# VIT_06s0004g00480 (Tubulin alpha chain) in Vitis vinifera [F6GUN1]

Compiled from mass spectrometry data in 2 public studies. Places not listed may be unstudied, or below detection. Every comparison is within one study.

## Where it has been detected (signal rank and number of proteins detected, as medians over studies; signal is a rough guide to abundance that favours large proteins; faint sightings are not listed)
* berry skin (Vitis vinifera with Vitis berlandieri with Vitis riparia)  no. 230 of 1000 (1 study)
* young leaf (Vitis vinifera with Grapevine red blotch virus)  no. 420 of 2400 (1 study)
* young leaf  no. 420 of 2400 (1 study)
* berry skin  no. 360 of 1000 (1 study)
* berry skin (Vitis vinifera with Vitis labrusca)  no. 410 of 820 (1 study)
* leaf petiole  no. 980 of 3900 (1 study)
* leaf petiole (Vitis vinifera with Grapevine red blotch virus)  no. 1100 of 4000 (1 study)
* leaf  no. 1000 of 2900 (1 study)
* leaf (Vitis vinifera with Grapevine red blotch virus)  no. 1100 of 3000 (1 study)